# yqiB (Uncharacterized protein YqiB), Escherichia coli [P0ADU7]

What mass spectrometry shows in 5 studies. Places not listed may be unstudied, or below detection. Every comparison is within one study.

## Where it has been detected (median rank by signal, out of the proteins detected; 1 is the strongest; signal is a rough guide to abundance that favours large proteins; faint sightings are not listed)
cultured cells  #1400 of 2100 (1 study)

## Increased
nitroxoline-resistant mutant M7 vs wild type, in Escherichia coli ATCC 25922 grown to early stationary phase in Mueller-Hinton broth: 1.5x (n=4)

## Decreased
hfq deletion vs wild type, in Escherichia coli K-12 MG1655 cells grown in Gutnick minimal medium and nitrogen-starved for 24 h: 2.1x (n=3)
tolC ybjP double deletion vs wild type, stationary phase, in Escherichia coli BW25113 cells grown in Mueller Hinton broth, stationary phase: 3x (n=3)

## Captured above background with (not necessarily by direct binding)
RpoB-SPA pull-down vs untagged K12 mock pull-down, in anti-FLAG pull-downs from Escherichia coli K12 lysate with TEV elution: quantified only in RpoB bait (n=3, technical repeats)